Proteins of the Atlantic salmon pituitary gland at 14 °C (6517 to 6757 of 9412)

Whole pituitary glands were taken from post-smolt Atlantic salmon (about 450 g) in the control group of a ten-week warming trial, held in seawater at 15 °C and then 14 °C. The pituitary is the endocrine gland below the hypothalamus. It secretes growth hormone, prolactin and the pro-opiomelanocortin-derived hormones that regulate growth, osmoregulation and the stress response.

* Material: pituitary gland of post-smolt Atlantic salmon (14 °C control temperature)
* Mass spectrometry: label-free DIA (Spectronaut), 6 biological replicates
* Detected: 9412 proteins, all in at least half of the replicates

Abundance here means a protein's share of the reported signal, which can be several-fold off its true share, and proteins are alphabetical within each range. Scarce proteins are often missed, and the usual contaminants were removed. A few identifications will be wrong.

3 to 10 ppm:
* aacs, Acetoacetyl-CoA synthetase
* abi1, Abl interactor 1 isoform X1
* AGT2, Alanine--glyoxylate aminotransferase 2, mitochondrial
* ANM3, Arginine N-methyltransferase 3
* apba1, Amyloid beta A4 precursor protein-binding family A member 1 isoform X1
* arhgap17, Rho GTPase-activating protein 17 isoform X1
* bag5, BAG family molecular chaperone regulator 5 isoform X1
* brap, BRCA1-associated protein
* BRK1, Probable protein BRICK1
* cars2, cysteine--tRNA ligase
* ccdc47, PAT complex subunit CCDC47
* chmp7, Charged multivesicular body protein 7
* cssa09h14orf159, UPF0317 protein C14orf159 homolog, mitochondrial isoform X1
* dars2, Aspartate--tRNA ligase, mitochondrial
* dbnl, Drebrin-like protein isoform X1
* dynlt3, Dynein light chain Tctex-type 3 isoform X1
* ecsit, Evolutionarily conserved signaling intermediate in Toll pathway, mitochondrial
* efnb2, Ephrin-B2
* elmo1, Engulfment and cell motility protein 1 isoform X1
* enpp6, Ectonucleotide pyrophosphatase/phosphodiesterase family member 6 isoform X1
* ensa, Alpha-endosulfine
* exosc10, Exosome component 10 isoform X1
* F1142, FAM114A2
* fbx42, F-box only protein 42 isoform X1
* fras1, Extracellular matrix protein FRAS1 isoform X1
* gemin8, Gem-associated protein 8
* glmp, Glycosylated lysosomal membrane protein
* GLU2B, Glucosidase 2 subunit beta
* GNPTG, N-acetylglucosamine-1-phosphotransferase subunit gamma
* GRHPR, Glyoxylate reductase/hydroxypyruvate reductase
* gstt2b, glutathione transferase
* gtpbp3, tRNA modification GTPase GTPBP3, mitochondrial isoform X1
* HGFA, Hepatocyte growth factor activator
* HN1, Hematological and neurological expressed 1 protein
* ints10, Integrator complex subunit 10
* irf-3, Interferon regulatory factor 3 isoform X2
* lace1, Lactation elevated protein 1
* Lhx3, LIM/homeobox protein Lhx3
* lmf2, Lipase maturation factor
* LOC100380684, Unconventional myosin-If
* LOC106560857, Testican-2-like
* LOC106561104, Contactin-associated protein-like 4
* LOC106561161, Nucleoporin NUP42
* LOC106561324, non-specific serine/threonine protein kinase
* LOC106561416, Uridylate-specific endoribonuclease
* LOC106562044, MTSS1-like protein isoform X1
* LOC106562051, Matrix metalloproteinase-15-like
* LOC106562086, RNA helicase
* LOC106562412, Membrane-associated phosphatidylinositol transfer protein 2-like isoform X1
* LOC106562668, Very-long-chain (3R)-3-hydroxyacyl-CoA dehydratase
* LOC106562785, non-specific serine/threonine protein kinase
* LOC106562971, Allograft inflammatory factor 1-like isoform X1
* LOC106562976, Disabled homolog 2-interacting protein-like isoform X1
* LOC106563121, Patatin-like phospholipase domain-containing protein 7
* LOC106563207, Guanine nucleotide-binding protein G(Z) subunit alpha
* LOC106563741, calcium/calmodulin-dependent protein kinase
* LOC106563834, Protein furry homolog
* LOC106563846, GTPase IMAP family member 7-like
* LOC106564110, Uncharacterized protein LOC106564110
* LOC106564464, histone acetyltransferase
* LOC106564809, Phosphofurin acidic cluster sorting protein 2-like isoform X1
* LOC106564836, ESF1 homolog
* LOC106565028, Ras-related protein Rab-36-like isoform X1
* LOC106565123, ubiquitinyl hydrolase 1
* LOC106565300, ERC protein 2-like
* LOC106565475, Uncharacterized protein LOC106565475
* LOC106565746, PRA1 family protein
* LOC106566673, Dystroglycan 1
* LOC106566906, Protein-glutamine gamma-glutamyltransferase 2-like
* LOC106566976, Plexin-B1-like
* LOC106566997, ATP-dependent 6-phosphofructokinase
* LOC106567168, POU domain protein
* LOC106567233, PRA1 family protein
* LOC106567312, IQ motif and SEC7 domain-containing protein 2-like
* LOC106567810, DNA helicase
* LOC106568459, UV excision repair protein RAD23
* LOC106568686, Tetratricopeptide repeat protein 33-like isoform X1
* LOC106569870, Brevican core protein-like isoform X1
* LOC106570056, Helicase SKI2W-like isoform X1
* LOC106570116, 26S proteasome non-ATPase regulatory subunit 4
* LOC106570208, A-kinase anchor protein 9-like isoform X1
* LOC106570443, Chloride channel CLIC-like protein 1
* LOC106571146, Serine/threonine-protein phosphatase 4 regulatory subunit 3 isoform X1
* LOC106571269, Collagen alpha-1(XII) chain-like isoform X1
* LOC106571749, Kelch-like protein 29 isoform X1
* LOC106571757, A-kinase anchor protein 12-like
* LOC106572806, Filaggrin-2-like
* LOC106573354, Tripartite motif-containing protein 44-like isoform X1
* LOC106573548, Ras-related protein Rab-8A-like
* LOC106573817, UV excision repair protein RAD23
* LOC106574016, Acyl-coenzyme A thioesterase 11-like isoform X1
* LOC106574436, Oxysterol-binding protein
* LOC106574687, Uncharacterized protein LOC106574687 isoform X1
* LOC106574714, non-specific serine/threonine protein kinase
* LOC106574851, Microtubule-associated protein
* LOC106575122, Neural cell adhesion molecule 2-like isoform X1
* LOC106575386, SH2 domain-containing adapter protein F-like isoform X1
* LOC106575483, Paralemmin-1-like
* LOC106575628, Angio-associated migratory cell protein-like
* LOC106575950, ubiquitinyl hydrolase 1
* LOC106575984, Proton myo-inositol cotransporter-like
* LOC106576373, Zinc finger protein 574-like
* LOC106576825, Phosphatidylinositide phosphatase SAC2-like
* LOC106577069, Phytanoyl-CoA hydroxylase-interacting protein-like isoform X1
* LOC106577126, GDNF family receptor alpha-1-like isoform X1
* LOC106577510, chitinase
* LOC106577854, Suppressor of tumorigenicity 14 protein homolog isoform X1
* LOC106577895, Neurosecretory protein VGF-like
* LOC106578059, Semaphorin-4F-like
* LOC106578283, DCN1-like protein
* LOC106578421, Death-associated protein 1-like
* LOC106578544, Neuropilin
* LOC106579661, Gamma-crystallin N-B-like
* LOC106579751, procollagen-lysine 5-dioxygenase
* LOC106580371, Rho guanine nucleotide exchange factor 2-like isoform X1
* LOC106580463, Ankyrin repeat and LEM domain-containing protein 2-like
* LOC106580625, ATP-binding cassette sub-family A member 2-like isoform X1
* LOC106580763, Mitochondrial import inner membrane translocase subunit TIM50
* LOC106581162, Protein Smaug homolog 2-like isoform X1
* LOC106581250, non-specific serine/threonine protein kinase
* LOC106581338, NADH dehydrogenase (Ubiquinone) complex I, assembly factor 6-like
* LOC106581602, Nectin-1-like
* LOC106581859, Integrin beta
* LOC106582171, A-kinase anchor protein 11-like isoform X2
* LOC106582213, E3 SUMO-protein ligase RanBP2-like isoform X2
* LOC106582539, Beta-1,4-galactosyltransferase
* LOC106582712, Cysteine and glycine-rich protein 1-like
* LOC106583291, LIM domain and actin-binding protein 1-like isoform X1
* LOC106583497, ADP-ribosylation factor-like protein 8A
* LOC106583718, Coiled-coil domain-containing protein 51-like
* LOC106583857, polynucleotide adenylyltransferase
* LOC106583936, Ataxin-2-like protein
* LOC106584032, Ribonucleoprotein PTB-binding 2-like isoform X1
* LOC106584046, dimethylargininase
* LOC106584136, Proteoglycan 4-like isoform X1
* LOC106584389, Alpha/beta hydrolase domain-containing protein 17A-like isoform X1
* LOC106584549, protein-tyrosine-phosphatase
* LOC106584836, Immunoglobulin superfamily containing leucine-rich repeat protein 2-like
* LOC106585048, Septin
* LOC106585059, Clathrin heavy chain
* LOC106585103, hexokinase
* LOC106585734, Lysosome membrane protein 2-like
* LOC106585793, Protein FAM172A-like
* LOC106586133, Nidogen-1-like
* LOC106587587, Sal-like protein 1
* LOC106588131, G patch domain-containing protein 1-like
* LOC106588187, Regulation of nuclear pre-mRNA domain-containing protein 2-like
* LOC106588402, Major histocompatibility complex class I-related gene protein-like
* LOC106588576, Septin
* LOC106588886, Ras-related protein Rab-5A
* LOC106588900, Regulation of nuclear pre-mRNA domain-containing protein 1A-like
* LOC106590456, Disco-interacting protein 2 homolog C-like
* LOC106590647, ATP-binding cassette sub-family D member 3
* LOC106591141, EH domain-binding protein 1-like
* LOC106591792, 14 kDa phosphohistidine phosphatase
* LOC106592313, NACHT, LRR and PYD domains-containing protein 12-like isoform X1
* LOC106592465, CLIP-associating protein 2-like
* LOC106592925, Cilia- and flagella-associated protein 300
* LOC106593169, Neuroblastoma-amplified sequence-like
* LOC106593268, Protein flightless-1 homolog
* LOC106594940, Neurocalcin-delta A-like
* LOC106595827, Elongation factor 2-like
* LOC106596078, Transmembrane protein C15orf27 homolog
* LOC106596225, Coiled-coil domain-containing protein 43
* LOC106597893, NACHT, LRR and PYD domains-containing protein 12-like
* LOC106598504, Plasminogen activator inhibitor 1 RNA-binding protein-like isoform X1
* LOC106598979, Uncharacterized protein C19orf47 homolog isoform X1
* LOC106599443, Armadillo repeat-containing protein 1
* LOC106599624, 1-phosphatidylinositol 4,5-bisphosphate phosphodiesterase
* LOC106601192, Nuclear factor 1
* LOC106601715, ATP-dependent Clp protease proteolytic subunit
* LOC106603369, Rho GTPase-activating protein 35-like
* LOC106603645, Dihydropyrimidinase-related protein 5-like isoform X1
* LOC106603748, Rab effector Noc2-like
* LOC106604299, Long-chain-fatty-acid--CoA ligase 4-like
* LOC106604356, Centromere protein F-like
* LOC106604636, ATP-binding cassette sub-family A member 1-like
* LOC106605491, Activating signal cointegrator 1 complex subunit 3-like
* LOC106605890, Serine/threonine protein phosphatase 2A regulatory subunit
* LOC106605995, Nibrin-like isoform X1
* LOC106606574, Protein Njmu-R1-like
* LOC106607357, BAI1-associated protein 3-like
* LOC106607601, Axin interactor, dorsalization-associated protein isoform X1
* LOC106608606, protein-tyrosine-phosphatase
* LOC106608940, Carboxylic ester hydrolase
* LOC106609561, Protein kinase C and casein kinase substrate in neurons protein 2-like
* LOC106609595, Protein piccolo-like
* LOC106610228, Casein kinase I isoform delta-B isoform X1
* LOC106610364, Uncharacterized protein LOC106610364
* LOC106610663, YTH domain-containing family protein
* LOC106610789, rRNA adenine N(6)-methyltransferase
* LOC106611765, Forkhead box protein O4-like
* LOC106611992, Fragile X mental retardation protein 1 homolog A-like isoform X1
* LOC106612069, Zinc finger protein ubi-d4-like
* LOC106612566, Mitochondrial fission factor
* LOC106612568, Arf-GAP domain and FG repeat-containing protein 1-like isoform X1
* LOC106612623, AarF domain-containing protein kinase 4-like
* LOC106612856, NAD(+) hydrolase SARM1
* LOC106613010, Phosphatidylinositol-binding clathrin assembly protein-like isoform X1
* LOC106613083, A-kinase anchor protein 1, mitochondrial-like isoform X1
* LOC106613649, DAZ-associated protein 1-like isoform X1
* LOC106613784, peptidylprolyl isomerase
* LOC106613910, Probable voltage-dependent R-type calcium channel subunit alpha-1E isoform X1
* lsg1, Large subunit GTPase 1 homolog
* MA2B2, Alpha-mannosidase
* meis2, Homeobox protein Meis2 isoform X1
* mettl16, U6 small nuclear RNA (adenine-(43)-N(6))-methyltransferase
* MK03, Mitogen-activated protein kinase
* MMAC, Cyanocobalamin reductase / alkylcobalamin dealkylase
* mnat1, CDK-activating kinase assembly factor MAT1
* myo6, Unconventional myosin-VI
* naa35, N-alpha-acetyltransferase 35, NatC auxiliary subunit
* NHERF, Na(+)/H(+) exchange regulatory cofactor NHE-RF
* nle1, Notchless protein homolog 1
* nosip, Nitric oxide synthase-interacting protein
* ntmt1, N-terminal Xaa-Pro-Lys N-methyltransferase 1 isoform X1
* nudt12, NAD-capped RNA hydrolase NUDT12
* NXNL2, Nucleoredoxin-like protein 2
* pdzd11, PDZ domain-containing protein 11 isoform X1
* PFD1, Prefoldin subunit 1
* PGDH, 15-hydroxyprostaglandin dehydrogenase
* PKZ, DsRNA activated Z-DNA binding protein kinase
* prmt6, Protein arginine N-methyltransferase 6
* prrc2c, Protein PRRC2C isoform X1
* PSD10, 26S proteasome non-ATPase regulatory subunit 10
* PSN2, Presenilin
* purg, Purine-rich element-binding protein gamma
* pym1b, Partner of Y14 and mago B
* rab35, Ras-related protein Rab-35 isoform X1
* RB33B, Ras-related protein Rab-33B
* rngtt, mRNA-capping enzyme
* scamp1, Secretory carrier-associated membrane protein
* scyl3, Protein-associating with the carboxyl-terminal domain of ezrin
* SELS, Selenoprotein S
* smg9, Nonsense-mediated mRNA decay factor SMG9
* ssh1, protein-serine/threonine phosphatase
* trmt6, tRNA (adenine(58)-N(1))-methyltransferase non-catalytic subunit TRM6
* trove2, 60 kDa SS-A/Ro ribonucleoprotein
* tubgcp3, Gamma-tubulin complex component
* txnrd2, thioredoxin-disulfide reductase
* VPS28, Vacuolar protein sorting-associated protein 28 homolog